== LPA2, Protein LPA2, Arabidopsis thaliana ==

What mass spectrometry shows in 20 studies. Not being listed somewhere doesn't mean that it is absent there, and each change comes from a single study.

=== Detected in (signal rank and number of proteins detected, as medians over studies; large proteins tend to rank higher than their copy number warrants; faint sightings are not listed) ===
* whole plant [no. 1400 of 7300 (2 studies, 910 to 1800)]
* leaf epidermis [no. 1400 of 3700 (1 study)]
* leaf [no. 1500 of 3200 (3 studies, 1400 to 1600)]
* leaf epidermis (Arabidopsis thaliana with Fusarium graminearum) [no. 1700 of 3600 (1 study)]
* seedling [no. 2300 of 5400 (5 studies, 1900 to 3500)]
* shoot [no. 2200 of 4400 (3 studies, 2000 to 2200)]
* rosette [no. 2400 of 4600 (2 studies, 2100 to 2800)]

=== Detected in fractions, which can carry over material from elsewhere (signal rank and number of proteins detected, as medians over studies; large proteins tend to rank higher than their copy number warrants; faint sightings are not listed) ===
* shoot, thylakoids [no. 310 of 2600 (1 study)]
* chloroplasts [no. 510 of 3700 (1 study)]
* leaf, thylakoid membranes [no. 410 of 2000 (1 study)]

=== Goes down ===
* ciaf1-1 mutant vs wild type Col-0 — leaves of mature rosette of Arabidopsis thaliana — 1.4× (n=2)
* var1-1 mutant vs wild type, under cold stress at 12 °C — whole Arabidopsis thaliana plants — 2.6× (n=3)